# Gallus gallus ARIH2, RBR-type E3 ubiquitin transferase [A0A1D5PCU3]

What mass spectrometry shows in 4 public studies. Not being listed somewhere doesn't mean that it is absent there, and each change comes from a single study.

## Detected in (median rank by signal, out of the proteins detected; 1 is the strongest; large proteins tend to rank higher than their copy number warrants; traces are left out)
- midbrain: rank 2200 of 5800 (1 study)
- DT40 cells: rank 2600 of 6100 (1 study)
- chondrogenic micromass culture: rank 3600 of 5900 (1 study)
- bursa of Fabricius (Gallus gallus with Reticuloendotheliosis virus): rank 3600 of 5600 (1 study)